Title: 40S ribosomal protein S26 (Os05g0477300) in Oryza sativa [Q0DHB9]

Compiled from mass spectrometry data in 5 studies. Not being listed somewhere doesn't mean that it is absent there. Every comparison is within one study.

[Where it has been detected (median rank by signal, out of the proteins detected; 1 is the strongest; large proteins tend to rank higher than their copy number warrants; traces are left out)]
- seed: no. 360 of 6000 (1 study)
- shoot (Oryza sativa with Rhizoctonia solani): no. 490 of 4300 (1 study)
- shoot: no. 650 of 4300 (1 study)
- leaf: no. 1500 of 7700 (4 studies, 290 to 6800)

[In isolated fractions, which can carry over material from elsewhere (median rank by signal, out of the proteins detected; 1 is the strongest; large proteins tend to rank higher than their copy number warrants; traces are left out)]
- shoot, extracellular vesicles: no. 180 of 3900 (1 study)
- shoot, extracellular vesicles (Oryza sativa with Rhizoctonia solani): no. 510 of 3300 (1 study)

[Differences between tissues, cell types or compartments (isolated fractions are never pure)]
- Oryza sativa; seed vs leaf: 3.9× higher (n=3)